**Mtif2 (Translation initiation factor IF-2, mitochondrial) in Mus musculus**

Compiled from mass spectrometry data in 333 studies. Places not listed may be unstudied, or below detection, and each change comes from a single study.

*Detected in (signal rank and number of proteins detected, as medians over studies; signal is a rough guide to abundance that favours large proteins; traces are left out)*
- cardiomyocytes	rank 1200 of 5800 (2 studies, 1000 to 1400)
- heart left ventricle	rank 1100 of 4600 (4 studies, 1000 to 1500)
- MH22a cells	rank 1500 of 6300 (1 study)
- colon epithelium (Mus musculus with Citrobacter rodentium)	rank 1600 of 6300 (1 study)
- colon epithelial cells	rank 1700 of 6800 (3 studies, 1300 to 1700)
- bone marrow inflammatory monocytes	rank 1800 of 6700 (1 study)
- liver endothelial cells	rank 1500 of 4100 (1 study)
- LLC cells	rank 1700 of 5500 (1 study)
- KP-1 cells	rank 1400 of 3600 (1 study)
- left ventricle	rank 1600 of 4800 (5 studies, 1300 to 1800)
- hepatocytes	rank 1700 of 4900 (4 studies, 1300 to 2300)
- N9 microglia	rank 1900 of 6300 (1 study)
- γδT17 cells	rank 1900 of 6100 (1 study)
- right ventricle	rank 1700 of 4900 (3 studies, 1500 to 1800)
- brown adipose tissue	rank 1800 of 4600 (9 studies, middle half 1400 to 1900)
- pluripotent stem cells	rank 2200 of 7000 (1 study)
- diaphragm	rank 2100 of 6100 (1 study)
- left atrium	rank 2000 of 5300 (2 studies, 1900 to 2200)
- heart	rank 1800 of 4100 (23 studies, middle half 1600 to 2100)
- KPK cells	rank 1700 of 3700 (1 study)
- B16-F10 cells	rank 2500 of 7400 (1 study)
- NSC-34 cells	rank 2300 of 6300 (1 study)
- B cells	rank 2500 of 6800 (2 studies, 1400 to 3600)
- lymph node T cells	rank 2500 of 7000 (1 study)
- soleus muscle	rank 2100 of 4900 (4 studies, 1700 to 3100)
- right atrium	rank 2300 of 5500 (2 studies, 2000 to 2600)
- IMG microglial cells	rank 2700 of 7700 (2 studies, 2200 to 3300)
- heart infarct border zone	rank 1700 of 2900 (1 study)
- gastric epithelial cells	rank 2100 of 4400 (1 study)
- kidney tubules	rank 2600 of 6600 (1 study)
- B16 cells	rank 2500 of 5600 (1 study)
- BV-2 cells	rank 2800 of 7100 (2 studies, 2000 to 3700)
- colon	rank 3200 of 8800 (3 studies, 2600 to 4100)
- pancreatic islets	rank 3100 of 8500 (2 studies, 2500 to 3600)
- intestinal epithelial cells	rank 2900 of 7300 (1 study)
- forebrain	rank 3000 of 7600 (1 study)
- marginal zone B cells	rank 2400 of 4900 (1 study)
- splenic marginal zone B cells	rank 2400 of 4900 (1 study)
- liver	rank 2500 of 5400 (58 studies, middle half 2100 to 3000)
- Hepa 1-6 cells	rank 3000 of 7800 (1 study)
- T cells	rank 2500 of 5100 (2 studies, 2200 to 2800)
- granulosa cells	rank 2000 of 3200 (1 study)
- kidney	rank 2700 of 5800 (16 studies, middle half 2300 to 3200)
- naive CD8+ T cells	rank 2300 of 4300 (1 study)
- quadriceps muscle	rank 2500 of 4700 (2 studies, 1300 to 3700)
- cultured hippocampal neurons	rank 2400 of 4400 (1 study)
- cortical astrocytes	rank 2900 of 6500 (1 study)
- naive CD4+ T cells	rank 2300 of 4200 (2 studies, 2000 to 2700)
- intestinal crypts	rank 2400 of 4100 (1 study)
- round spermatids	rank 2900 of 6100 (2 studies, 2600 to 3200)
- skeletal muscle	rank 2300 of 3800 (6 studies, 1200 to 3100)
- natural killer cells	rank 2500 of 4600 (2 studies, 2200 to 2900)
- hepatoma cells	rank 3500 of 8600 (1 study)
- small intestine epithelium	rank 2600 of 4900 (1 study)
- Y1 cells	rank 2200 of 3400 (1 study)
- primary hepatocytes	rank 2700 of 4900 (2 studies, 2500 to 2900)
- oocytes	rank 2700 of 4700 (2 studies, 1400 to 3900)
- Th2 cells	rank 3300 of 7200 (1 study)
- Th17 cells	rank 3000 of 6000 (1 study)
- prefrontal cortex	rank 3000 of 6200 (3 studies, 2800 to 4200)
- stomach	rank 3400 of 7700 (3 studies, 3200 to 5500)
- adipose tissue	rank 3100 of 6500 (1 study)
- reprogrammed hepatocytes	rank 2400 of 3800 (1 study)
- embryonic stem cells	rank 2900 of 5300 (13 studies, middle half 2700 to 3500)
- osteoclasts	rank 2300 of 3500 (1 study)
- LM3 cells	rank 3000 of 5800 (1 study)
- gonadal white adipocytes	rank 3500 of 7600 (1 study)
- immortalized bone marrow-derived macrophages	rank 3000 of 5600 (2 studies, 2600 to 3300)
- preCFU-E bone marrow progenitors	rank 2700 of 4400 (1 study)
- activated B cells	rank 3500 of 7800 (2 studies, 3400 to 3600)
- embryo head	rank 3500 of 7400 (1 study)
- glomerulus	rank 3500 of 7200 (2 studies, 2400 to 4500)
- MIN6 cells	rank 3700 of 8300 (1 study)
- gastruloids	rank 2900 of 5000 (1 study)
- thalamus	rank 3800 of 8800 (1 study)
- primary myoblasts	rank 2900 of 5000 (2 studies, 2700 to 3100)
- hippocampal neurons	rank 3500 of 7300 (2 studies, 3300 to 3700)
- spinal cord macrophages	rank 3800 of 8400 (1 study)
- C2C12 cells	rank 3200 of 6100 (2 studies, 3000 to 3400)
- Neuro-2a cells	rank 3500 of 7200 (2 studies, 3100 to 3900)
- small intestine	rank 3300 of 6000 (2 studies, 2900 to 3700)
- nucleus accumbens	rank 3100 of 5400 (1 study)
- dorsal root ganglion	rank 4000 of 8800 (2 studies, 3200 to 4700)
- brain	rank 3500 of 6800 (14 studies, middle half 2900 to 4100)
- spleen B cells	rank 3300 of 5900 (2 studies, 3200 to 3400)
- blood progenitor cells	rank 3900 of 8300 (1 study)
- liver-recruited macrophages	rank 2900 of 4600 (1 study)
- spermatogonia	rank 3300 of 5900 (2 studies, 3100 to 3500)
- bone marrow-derived macrophages	rank 3500 of 6500 (3 studies, 2700 to 3600)
- cortical neurons	rank 3400 of 6000 (3 studies, 2200 to 3900)
- hematopoietic progenitor cells	rank 3500 of 6600 (1 study)
- subcutaneous adipose tissue	rank 4100 of 8700 (1 study)
- Hoxb8-derived macrophages	rank 3100 of 5100 (2 studies, 3000 to 3300)
- J774A.1 cells	rank 3400 of 5900 (1 study)
- striatum	rank 3600 of 6700 (4 studies, 2300 to 4800)
- muscle stem cells	rank 3600 of 6900 (1 study)
- splenic red pulp macrophages	rank 3500 of 6400 (1 study)
- ML-1 cells	rank 3700 of 7000 (1 study)
- visceral adipose tissue	rank 4100 of 8700 (1 study)
- cancer-associated fibroblasts	rank 3300 of 5500 (1 study)
- immortalized macrophages	rank 3100 of 4900 (1 study)
- CD8+ T cells	rank 3700 of 6800 (8 studies, middle half 3200 to 3900)
- podocytes	rank 3900 of 7400 (1 study)
- large intestine	rank 3900 of 7300 (1 study)
- retina	rank 3900 of 7300 (3 studies, 3100 to 5300)
- thoracic aorta	rank 4000 of 7900 (1 study)
- NIH-3T3 cells	rank 3400 of 5700 (3 studies, 2600 to 3900)
- CD4+ T cells	rank 3900 of 7200 (4 studies, 3500 to 4100)
- RAW264.7 cells	rank 3500 of 5700 (2 studies, 3400 to 3600)
- fibroblasts	rank 4200 of 7900 (1 study)
- spleen	rank 4300 of 8300 (5 studies, 3000 to 5400)
- midbrain	rank 3300 of 5100 (1 study)
- hippocampus	rank 3500 of 5500 (7 studies, 2800 to 5000)
- posterior presomitic mesoderm	rank 4100 of 7800 (1 study)
- preosteoclasts	rank 3500 of 5600 (1 study)
- lung adenocarcinoma cells	rank 3500 of 5500 (1 study)
- neuroblastoma tumor	rank 4400 of 8200 (2 studies, 3800 to 5000)
- testis	rank 4300 of 7800 (4 studies, 3500 to 4900)
- spinal cord stem cell cultures	rank 4300 of 7700 (1 study)
- cerebellum	rank 4100 of 6900 (1 study)
- somites	rank 4200 of 7500 (1 study)
- epididymal white adipose tissue	rank 3900 of 6100 (2 studies, 2900 to 4800)
- intestine	rank 4000 of 6200 (2 studies, 2600 to 5300)
- intestinal organoids	rank 3700 of 5300 (2 studies, 3100 to 4200)
- embryonic fibroblasts	rank 4200 of 6900 (10 studies, middle half 3400 to 4700)
- bEnd.3 cells	rank 3700 of 5300 (2 studies, 3500 to 3900)
- microglia	rank 4000 of 6300 (3 studies, 3500 to 4200)
- primary neurons	rank 4900 of 9200 (1 study)
- ovary	rank 4200 of 6900 (2 studies, 3900 to 4500)
- MutuDC cells	rank 4100 of 6400 (1 study)
- cytotoxic T cells	rank 4000 of 6000 (1 study)
- cardiac outflow tract	rank 4100 of 6200 (1 study)
- hypothalamus	rank 4200 of 6800 (2 studies, 4100 to 4300)
- lung	rank 4900 of 9100 (3 studies, 2400 to 6100)
- subcutaneous white adipose tissue	rank 4000 of 6100 (3 studies, 3500 to 4200)
- tenocytes	rank 4100 of 6200 (1 study)
- cerebral cortex	rank 4300 of 6900 (4 studies, 3800 to 4700)
- peritoneal macrophages	rank 4300 of 6800 (1 study)
- E0771 cells	rank 4000 of 6000 (1 study)
- mini-oocytes	rank 4100 of 6000 (1 study)
- lung fibroblasts	rank 4400 of 7100 (1 study)
- spermatocytes	rank 4400 of 7000 (1 study)
- distal colon	rank 4200 of 6000 (1 study)
- brain endothelial cells	rank 4600 of 7200 (1 study)
- gonadal adipose tissue	rank 4400 of 6400 (1 study)
- glomeruli	rank 5500 of 9700 (1 study)
- paw skin	rank 4600 of 6900 (2 studies, 4200 to 5100)
- pancreas	rank 5000 of 7900 (1 study)
- anterior presomitic mesoderm	rank 5100 of 7500 (1 study)

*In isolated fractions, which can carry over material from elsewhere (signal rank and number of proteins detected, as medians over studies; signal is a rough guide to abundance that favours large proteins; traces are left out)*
- brown adipose tissue, mitochondria	rank 290 of 4300 (1 study)
- heart, mitochondria	rank 300 of 1700 (3 studies, 280 to 420)
- heart left ventricle, soluble fraction	rank 860 of 5500 (1 study)
- brown adipocytes, mitochondria	rank 730 of 3200 (1 study)
- mesothelial cells, membranes	rank 1400 of 6000 (1 study)
- liver, nuclear extract	rank 1500 of 6500 (1 study)
- kidney, nuclear extract	rank 1600 of 7200 (1 study)
- embryonic stem cells, nucleus	rank 1800 of 6700 (1 study)
- bone marrow, membranes	rank 2400 of 8500 (1 study)

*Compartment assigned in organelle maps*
- mitochondrion	cortical neurons, primary neurons, kidney, liver, E14TG2a cells

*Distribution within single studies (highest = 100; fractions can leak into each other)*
- left ventricle 100, right ventricle 74, left atrium 54, right atrium 47
- liver 100, kidney 96, brain 53
- kidney 100, lung 49, thymus 37, spleen 30
- BV-2 cells 100, microglia 22, cultured microglia 20
- heart 100, small intestine 78, liver 72, stomach 66, down to lung 22
- dorsal root ganglion 100, dorsal spinal cord 71, paw skin 58, sciatic nerve 26
- fractions of neural stem cells: nucleus 100, whole 66, cytosol 40
- fractions of 4T1 cells: motile vesicles 100, blebbisomes 90, 2800 g pellet 27, large extracellular vesicles 15, down to small extracellular vesicles 6

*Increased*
- FOXO inhibitor vs none, both under mTOR inhibitor for 2 days [single pre-implantation mouse embryos]: 1.5x (n=5)
- FOXO inhibitor vs none, both under mTOR inhibitor for 5 days [single pre-implantation mouse embryos]: 1.8x (n=4)
- 4 weeks vs 1 week of age [brain of C57BL/6J mice]: 1.7x (n=9)
- 12 weeks high-fat diet vs chow diet, in wild type [brown adipose tissue of mice]: 1.8x (n=4)
- DSS colitis day 80 vs healthy [decellularized extracellular matrix of colon from mice]: 1.9x (n=5)
- CYLD-deficient vs wild-type, day 3 of reprogramming [mouse embryonic fibroblasts and early iPSC colonies during reprogramming with Yamanaka factors]: 2x (n=3)
- CYLD-deficient vs wild-type, day 4 of reprogramming [mouse embryonic fibroblasts and early iPSC colonies during reprogramming with Yamanaka factors]: 1.6x (n=3)
- Mterf4 knockout vs control [Percoll-purified mitochondria from hearts of mice]: 2.1x (n=4)
- cardiomyocyte Rhot1/2 knockout vs control, at 4 weeks of age [left ventricular heart tissue of mice with cardiomyocyte-selective Rhot1/2 deletion or controls]: 1.4x (n=6)
- CMTR1 conditional knockout (Emx1-Cre) vs wild type [hippocampus of 10-week-old male mice]: 1.3x (n=4)
- 4 weeks vs 1 week of age [kidney of C57BL/6J mice]: 1.9x (n=10)
- long-acting glucagon analogue vs vehicle, chow diet [liver of mice]: 1.6x (n=4)
- 24 h 2D culture of primary hepatocytes vs whole liver [primary hepatocytes isolated from liver of adult male C57BL/6NTac mice and 2D-cultured vs liver of adult male C57BL/6NTac mice]: 1.8x (n=8)
- zygotene vs leptotene spermatocytes [sorted male germ cells from mouse testis]: 4x (n=3)
- early pachytene vs zygotene spermatocytes [sorted male germ cells from mouse testis]: 1.5x (n=3)
- cold (5 °C) vs thermoneutral (30 °C), 3 weeks [subcutaneous white adipose tissue of male C57BL/6J mice]: 2.5x (n=5)
- Mov10l1 conditional knockout vs littermate control [testes of adult mice]: 2.5x (n=5)

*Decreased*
- Usp30 knockout vs wild type, IL-2 maintained [in vitro activated cytotoxic T lymphocytes from mouse, maintained in IL-2]: 7.1x (n=4)
- Usp30 knockout vs wild type, both restimulated with anti-CD3 for 4.5 h [in vitro activated cytotoxic T lymphocytes from mouse, maintained in IL-2]: 6.2x (n=4)
- Usp30 knockout vs wild type, both restimulated with anti-CD3 for 4.5 h plus cycloheximide [in vitro activated cytotoxic T lymphocytes from mouse, maintained in IL-2]: 4.1x (n=4)
- heterozygous Chchd10 mutant knock-in vs wild type [heart tissue of mice]: 1.5x (n=4)
- Pam3CSK4 priming then transfected lipid IVa vs untreated [immortalized bone-marrow-derived macrophages from mice]: quantified only in Untreated (n=3)
- unilateral ureteral obstruction vs sham operation [kidney of adult mice]: quantified only in Sham (n=5)
- IL-4 vs untreated [cultured primary mouse mast cells]: 2.4x (n=4)
- IgE and IL-4 vs untreated [cultured primary mouse mast cells]: 1.6x (n=4)
- postnatal day 5 vs day 2 [oocytes isolated from mouse ovaries]: 2.1x (n=6)
- LPS vs untreated, in ROSA control knockout cells [RAW264.7-Dox-Cas9 mouse macrophage cells with Cas9 induced by doxycycline]: 1.6x (n=3)
- round spermatids vs late diplotene spermatocytes [sorted male germ cells from mouse testis]: 1.8x (n=3)
- imiquimod with vehicle gel vs vehicle gel only [back skin of adult mice]: 1.5x (n=6)

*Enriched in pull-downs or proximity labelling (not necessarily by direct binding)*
- HA ribosome pull-down vs control without HA, sham surgery [TRAP eluates from hearts of RiboTag mice]: 2.2x (n=4)

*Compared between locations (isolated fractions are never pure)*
- MoVes vs small EVs [extracellular vesicles from mouse 4T1 breast cancer cells]: 17x higher (n=3)
- MoVes vs large EVs [extracellular vesicles from mouse 4T1 breast cancer cells]: 4.8x higher (n=3)
- kidney vs brain [Mus musculus]: 1.8x higher (n=2)
- kidney vs brain [Mus musculus]: 1.5x higher (n=2)
- left atrium vs left ventricle [heart tissue of mice]: 1.8x lower (n=3)
- liver vs brain [Mus musculus]: 1.9x higher (n=2)
- liver vs brain [Mus musculus]: 1.5x higher (n=2)
- lung vs kidney [Mus musculus]: 2.4x lower (n=3)
- lung vs liver, ZT7 [Mus musculus nuclear extract]: 2.8x lower (n=3)
- lung vs liver, ZT10 [Mus musculus nuclear extract]: 3.5x lower (n=3)
- nucleus vs cytosol [mouse neural stem cells]: 2.3x higher (n=4)
- preCFU-E vs preMegE, both wild type [Mus musculus]: 2.3x higher (n=3)
- right atrium vs right ventricle [heart tissue of mice]: 1.6x lower (n=3)